Equus caballus YJEFN3 NADH dehydrogenase [ubiquinone] 1 alpha subcomplex subunit 13 [A0A9L0SXE6]

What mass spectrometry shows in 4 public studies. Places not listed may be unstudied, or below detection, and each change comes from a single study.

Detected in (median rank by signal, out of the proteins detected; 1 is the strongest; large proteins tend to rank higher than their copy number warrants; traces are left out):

- left atrium  #320 of 2800 (2 studies, 230 to 410)
- left ventricle  #360 of 2700 (1 study)
- right atrium  #430 of 3000 (1 study)
- superficial digital flexor tendon  #970 of 4600 (1 study)
- deep digital flexor tendon  #910 of 3900 (1 study)
- common digital extensor tendon  #950 of 3800 (1 study)
- myofibroblasts  #2200 of 3200 (1 study)